**protein sel-1 homolog 1 precursor (Sel1l), Mesocricetus auratus [A0A1U7Q235]**

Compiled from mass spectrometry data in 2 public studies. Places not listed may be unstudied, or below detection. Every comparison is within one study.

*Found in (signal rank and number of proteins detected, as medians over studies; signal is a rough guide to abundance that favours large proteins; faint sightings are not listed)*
  BHK-21 cells | rank 1700 of 7000 (1 study)
  inferior colliculus | rank 3100 of 5000 (1 study)

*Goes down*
  hamster BHK-21 fibroblast cells | 4 °C cold exposure vs 37 °C | 1.4× (n=4)